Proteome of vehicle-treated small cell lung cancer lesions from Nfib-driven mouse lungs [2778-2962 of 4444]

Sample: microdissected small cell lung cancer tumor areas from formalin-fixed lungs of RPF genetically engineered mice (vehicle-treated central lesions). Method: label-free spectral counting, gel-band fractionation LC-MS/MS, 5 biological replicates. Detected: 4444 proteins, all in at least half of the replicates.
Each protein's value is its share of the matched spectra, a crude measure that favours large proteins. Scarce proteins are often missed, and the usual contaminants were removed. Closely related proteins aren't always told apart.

| Gene | Description | Share (ppm) | Seen in |
| --- | --- | --- | --- |
| Crocc | Rootletin | 41 | 5/5 |
| Hook1 | Protein Hook homolog 1 | 41 | 5/5 |
| Rbm28 | RNA-binding protein 28 | 41 | 5/5 |
| Rab3gap2 | Rab3 GTPase-activating protein non-catalytic subunit | 41 | 4/5 |
| Mafg | Transcription factor MafG | 41 | 5/5 |
| Cask | Peripheral plasma membrane protein CASK | 41 | 5/5 |
| Acbd3 | Golgi resident protein GCP60 | 41 | 5/5 |
| Sntb2 | Beta-2-syntrophin | 41 | 5/5 |
| Kiaa1671 | Uncharacterized protein KIAA1671 | 41 | 5/5 |
| Hras | GTPase HRas | 41 | 5/5 |
| Kif23 | Kinesin-like protein KIF23 | 41 | 4/5 |
| Dap3 | Small ribosomal subunit protein mS29 | 41 | 5/5 |
| Apip | Methylthioribulose-1-phosphate dehydratase | 41 | 5/5 |
| Fmod | Fibromodulin | 41 | 5/5 |
| Top3b | DNA topoisomerase 3-beta-1 | 41 | 5/5 |
| Vps45 | Vacuolar protein sorting-associated protein 45 | 41 | 4/5 |
| Kif20a | Kinesin-like protein KIF20A | 40 | 5/5 |
| Rrp9 | U3 small nucleolar RNA-interacting protein 2 | 40 | 5/5 |
| Prxl2a | Peroxiredoxin-like 2A | 40 | 5/5 |
| Ttc9c | Tetratricopeptide repeat protein 9C | 40 | 5/5 |
| Pak1ip1 | p21-activated protein kinase-interacting protein 1 | 40 | 5/5 |
| Nfyc | Nuclear transcription factor Y subunit gamma | 40 | 5/5 |
| Baz2a | Bromodomain adjacent to zinc finger domain protein 2A | 40 | 5/5 |
| Hsd17b8 | (3R)-3-hydroxyacyl-CoA dehydrogenase | 40 | 5/5 |
| Cdkn2c | Cyclin-dependent kinase 4 inhibitor C | 40 | 5/5 |
| Tex10 | Testis-expressed protein 10 | 40 | 5/5 |
| Mri1 | Methylthioribose-1-phosphate isomerase | 40 | 5/5 |
| Kin | DNA/RNA-binding protein KIN17 | 40 | 5/5 |
| Cd2bp2 | CD2 antigen cytoplasmic tail-binding protein 2 | 40 | 5/5 |
| Arih2 | E3 ubiquitin-protein ligase ARIH2 | 40 | 5/5 |
| Abi2 | Abl interactor 2 | 40 | 5/5 |
| Arf6 | ADP-ribosylation factor 6 | 39 | 5/5 |
| Glrx5 | Glutaredoxin-related protein 5, mitochondrial | 39 | 5/5 |
| Mdp1 | Magnesium-dependent phosphatase 1 | 39 | 5/5 |
| Ndufb3 | NADH dehydrogenase [ubiquinone] 1 beta subcomplex subunit 3 | 39 | 5/5 |
| Golim4 | Golgi integral membrane protein 4 | 39 | 5/5 |
| Virma | Protein virilizer homolog | 39 | 5/5 |
| Arpp19 | cAMP-regulated phosphoprotein 19 | 39 | 5/5 |
| Plcl2 | Inactive phospholipase C-like protein 2 | 39 | 5/5 |
| Cisd2 | CDGSH iron-sulfur domain-containing protein 2 | 39 | 5/5 |
| Smndc1 | Survival of motor neuron-related-splicing factor 30 | 39 | 5/5 |
| Grn | Progranulin | 39 | 5/5 |
| Rab3d | Ras-related protein Rab-3D | 39 | 5/5 |
| Chmp6 | Charged multivesicular body protein 6 | 39 | 5/5 |
| Arl1 | ADP-ribosylation factor-like protein 1 | 39 | 5/5 |
| Nek9 | Serine/threonine-protein kinase Nek9 | 39 | 5/5 |
| Washc2 | WASH complex subunit 2 | 39 | 5/5 |
| Robo1 | Roundabout homolog 1 | 39 | 5/5 |
| Rpa3 | Replication protein A 14 kDa subunit | 39 | 5/5 |
| Asf1a | Histone chaperone ASF1A | 39 | 5/5 |
| Tdp1 | Tyrosyl-DNA phosphodiesterase 1 | 39 | 5/5 |
| Pepd | Xaa-Pro dipeptidase | 39 | 5/5 |
| Sparc | SPARC | 39 | 5/5 |
| Cadm4 | Cell adhesion molecule 4 | 39 | 5/5 |
| Setd7 | Histone-lysine N-methyltransferase SETD7 | 39 | 5/5 |
| Soat1 | Sterol O-acyltransferase 1 | 39 | 5/5 |
| Ubxn6 | UBX domain-containing protein 6 | 39 | 5/5 |
| Ppp1r12b | Protein phosphatase 1 regulatory subunit 12B | 38 | 5/5 |
| Ect2 | Protein ECT2 | 38 | 5/5 |
| Rbm5 | RNA-binding protein 5 | 38 | 5/5 |
| Sftpd | Pulmonary surfactant-associated protein D | 38 | 4/5 |
| Mtatp8 | ATP synthase F(0) complex subunit 8 | 38 | 5/5 |
| Pdlim2 | PDZ and LIM domain protein 2 | 38 | 5/5 |
| Exosc8 | Exosome complex component RRP43 | 38 | 4/5 |
| Dcun1d5/Dcun1d4 | DCN1-like protein 5 | 38 | 5/5 |
| Gtf3c5 | General transcription factor 3C polypeptide 5 | 38 | 5/5 |
| Stk38 | Serine/threonine-protein kinase 38 | 38 | 5/5 |
| Napb | Beta-soluble NSF attachment protein | 38 | 5/5 |
| Pde1c/Pde1a | Dual specificity calcium/calmodulin-dependent 3',5'-cyclic nucleotide phosphodiesterase 1C | 38 | 5/5 |
| Swap70 | Switch-associated protein 70 | 38 | 5/5 |
| Exosc6 | Exosome complex component MTR3 | 38 | 5/5 |
| Faah | Fatty-acid amide hydrolase 1 | 38 | 4/5 |
| Ogn | Mimecan | 38 | 5/5 |
| Tdrkh | Tudor and KH domain-containing protein | 38 | 5/5 |
| Nucks1 | Nuclear ubiquitous casein and cyclin-dependent kinase substrate 1 | 38 | 5/5 |
| Inpp1 | Inositol polyphosphate 1-phosphatase | 38 | 5/5 |
| Rbpms/Rbpms2 | RNA-binding protein with multiple splicing | 38 | 5/5 |
| Mrpl39 | Large ribosomal subunit protein mL39 | 38 | 5/5 |
| Usf2 | Upstream stimulatory factor 2 | 38 | 5/5 |
| Itga3 | Integrin alpha-3 | 38 | 5/5 |
| Acsl3 | Fatty acid CoA ligase Acsl3 | 38 | 4/5 |
| Lgmn | Legumain | 38 | 5/5 |
| Pip4k2c | Phosphatidylinositol 5-phosphate 4-kinase type-2 gamma | 38 | 5/5 |
| Elf2 | ETS-related transcription factor Elf-2 | 38 | 5/5 |
| Satb2/Satb1 | DNA-binding protein SATB2 | 38 | 4/5 |
| Gne | Bifunctional UDP-N-acetylglucosamine 2-epimerase/N-acetylmannosamine kinase | 38 | 4/5 |
| Q8K039 | Uncharacterized protein KIAA1143 homolog | 38 | 5/5 |
| Larp4b | La-related protein 4B | 38 | 5/5 |
| Phax | Phosphorylated adapter RNA export protein | 38 | 5/5 |
| Utp14a | U3 small nucleolar RNA-associated protein 14 homolog A | 38 | 5/5 |
| Zranb2 | Zinc finger Ran-binding domain-containing protein 2 | 38 | 5/5 |
| Foxa2 | Hepatocyte nuclear factor 3-beta | 38 | 5/5 |
| Far1 | Fatty acyl-CoA reductase 1 | 38 | 5/5 |
| Morf4l2 | Mortality factor 4-like protein 2 | 38 | 5/5 |
| Ndufa5 | NADH dehydrogenase [ubiquinone] 1 alpha subcomplex subunit 5 | 38 | 5/5 |
| Ttn | Titin | 37 | 5/5 |
| Kpna6 | Importin subunit alpha-7 | 37 | 4/5 |
| Maff | Transcription factor MafF | 37 | 5/5 |
| Impdh1 | Inosine-5'-monophosphate dehydrogenase 1 | 37 | 4/5 |
| Pkn2/Pkn3 | Serine/threonine-protein kinase N2 | 37 | 5/5 |
| Aif1l | Allograft inflammatory factor 1-like | 37 | 5/5 |
| Camk2d | Calcium/calmodulin-dependent protein kinase type II subunit delta | 37 | 5/5 |
| Prkaa1/Prkaa2 | 5'-AMP-activated protein kinase catalytic subunit alpha-1 | 37 | 5/5 |
| Kank2 | KN motif and ankyrin repeat domain-containing protein 2 | 37 | 4/5 |
| Atp1a3 | Sodium/potassium-transporting ATPase subunit alpha-3 | 37 | 5/5 |
| Rab3gap1 | Rab3 GTPase-activating protein catalytic subunit | 37 | 4/5 |
| Fam76a | Protein FAM76A | 37 | 5/5 |
| H2-Aa | H-2 class II histocompatibility antigen, A-U alpha chain | 37 | 5/5 |
| Rap1a | Ras-related protein Rap-1A | 37 | 5/5 |
| Atox1 | Copper transport protein ATOX1 | 37 | 5/5 |
| Limd2 | LIM domain-containing protein 2 | 37 | 5/5 |
| Eny2 | Transcription and mRNA export factor ENY2 | 37 | 5/5 |
| Wdr70 | WD repeat-containing protein 70 | 37 | 5/5 |
| Syf2 | Pre-mRNA-splicing factor SYF2 | 37 | 5/5 |
| Mrps34 | Small ribosomal subunit protein mS34 | 37 | 5/5 |
| Lamtor3 | Ragulator complex protein LAMTOR3 | 37 | 5/5 |
| Scaf1 | Splicing factor, arginine/serine-rich 19 | 37 | 5/5 |
| Cebpz | CCAAT/enhancer-binding protein zeta | 37 | 5/5 |
| Csnk1d | Casein kinase I isoform delta | 37 | 5/5 |
| Ftsj3 | pre-rRNA 2'-O-ribose RNA methyltransferase FTSJ3 | 37 | 5/5 |
| Endod1 | Endonuclease domain-containing 1 protein | 37 | 4/5 |
| Denr | Density-regulated protein | 37 | 5/5 |
| Fto | Alpha-ketoglutarate-dependent dioxygenase FTO | 37 | 5/5 |
| Zmiz2/Zmiz1 | Zinc finger MIZ domain-containing protein 2 | 37 | 5/5 |
| Vps51 | Vacuolar protein sorting-associated protein 51 homolog | 37 | 4/5 |
| Tns3/Tns2 | Tensin-3 | 37 | 4/5 |
| Gcat | 2-amino-3-ketobutyrate coenzyme A ligase, mitochondrial | 37 | 4/5 |
| Trmt1 | tRNA (guanine(26)-N(2))-dimethyltransferase | 37 | 5/5 |
| Myh11 | Myosin-11 | 37 | 3/5 |
| Lrrc8c | Volume-regulated anion channel subunit LRRC8C | 37 | 4/5 |
| Rad50 | DNA repair protein RAD50 | 37 | 5/5 |
| Mrps5 | Small ribosomal subunit protein uS5m | 37 | 5/5 |
| Sirt1 | NAD-dependent protein deacetylase sirtuin-1 | 37 | 5/5 |
| Ugdh | UDP-glucose 6-dehydrogenase | 37 | 4/5 |
| Slc7a1/Slc7a2 | High affinity cationic amino acid transporter 1 | 37 | 5/5 |
| Brk1 | Protein BRICK1 | 37 | 5/5 |
| Armc1 | Armadillo repeat-containing protein 1 | 37 | 5/5 |
| Ube2z | Ubiquitin-conjugating enzyme E2 Z | 37 | 5/5 |
| Dnm1 | Dynamin-1 | 37 | 4/5 |
| Rnf214 | RING finger protein 214 | 37 | 5/5 |
| Rmnd5a/Rmnd5b | E3 ubiquitin-protein ligase RMND5A | 37 | 4/5 |
| Prg2 | Bone marrow proteoglycan | 37 | 3/5 |
| Add2 | Beta-adducin | 36 | 5/5 |
| Aurkb | Aurora kinase B | 36 | 5/5 |
| Hmox1 | Heme oxygenase 1 | 36 | 4/5 |
| Vps37b | Vacuolar protein sorting-associated protein 37B | 36 | 5/5 |
| Polr2g | DNA-directed RNA polymerase II subunit RPB7 | 36 | 5/5 |
| Six1/Six2 | Homeobox protein SIX1 | 36 | 5/5 |
| Akap9 | A-kinase anchor protein 9 | 36 | 5/5 |
| Mrpl1 | Large ribosomal subunit protein uL1m | 36 | 5/5 |
| Kdm2a | Lysine-specific demethylase 2A | 36 | 5/5 |
| Terf2ip | Telomeric repeat-binding factor 2-interacting protein 1 | 36 | 5/5 |
| Utp15 | U3 small nucleolar RNA-associated protein 15 homolog | 36 | 5/5 |
| Ndufb1 | NADH dehydrogenase [ubiquinone] 1 beta subcomplex subunit 1 | 36 | 5/5 |
| Ddrgk1 | DDRGK domain-containing protein 1 | 36 | 5/5 |
| Ube2t | Ubiquitin-conjugating enzyme E2 T | 36 | 5/5 |
| Nup43 | Nucleoporin Nup43 | 36 | 5/5 |
| Tex30 | Testis-expressed protein 30 | 36 | 5/5 |
| Rabl6 | Rab-like protein 6 | 36 | 5/5 |
| Plcg1 | 1-phosphatidylinositol 4,5-bisphosphate phosphodiesterase gamma-1 | 36 | 5/5 |
| Vamp8 | Vesicle-associated membrane protein 8 | 36 | 5/5 |
| Hmbs | Porphobilinogen deaminase | 36 | 5/5 |
| Commd3 | COMM domain-containing protein 3 | 36 | 5/5 |
| Bola2 | BolA-like protein 2 | 36 | 5/5 |
| Trappc5 | Trafficking protein particle complex subunit 5 | 36 | 5/5 |
| Yy1/Zfp42/Yy2 | Transcriptional repressor protein YY1 | 36 | 5/5 |
| Psme4 | Proteasome activator complex subunit 4 | 36 | 5/5 |
| Lgalsl | Galectin-related protein | 36 | 5/5 |
| Mesd | LRP chaperone MESD | 36 | 5/5 |
| Emc7 | Endoplasmic reticulum membrane protein complex subunit 7 | 36 | 5/5 |
| Ebp | 3-beta-hydroxysteroid-Delta(8),Delta(7)-isomerase | 36 | 5/5 |
| Map1lc3b | Microtubule-associated protein 1 light chain 3 beta | 36 | 5/5 |
| Prnp | Major prion protein | 35 | 5/5 |
| Rap1gap | Rap1 GTPase-activating protein 1 | 35 | 5/5 |
| Gfus | GDP-L-fucose synthase | 35 | 4/5 |
| Znf428 | Zinc finger protein 428 | 35 | 5/5 |
| Mrpl28 | Large ribosomal subunit protein bL28m | 35 | 5/5 |
| Syt2 | Synaptotagmin-2 | 35 | 5/5 |
| Prorsd1 | Prolyl-tRNA synthetase associated domain-containing protein 1 | 35 | 5/5 |
| Stau1 | Double-stranded RNA-binding protein Staufen homolog 1 | 35 | 5/5 |
| Eif2b1 | Translation initiation factor eIF2B subunit alpha | 35 | 5/5 |
| Rbbp9 | Serine hydrolase RBBP9 | 35 | 5/5 |
| Celf6 | CUGBP Elav-like family member 6 | 35 | 5/5 |
| Thap11 | THAP domain-containing protein 11 | 35 | 5/5 |
| Hs1bp3 | HCLS1-binding protein 3 | 35 | 5/5 |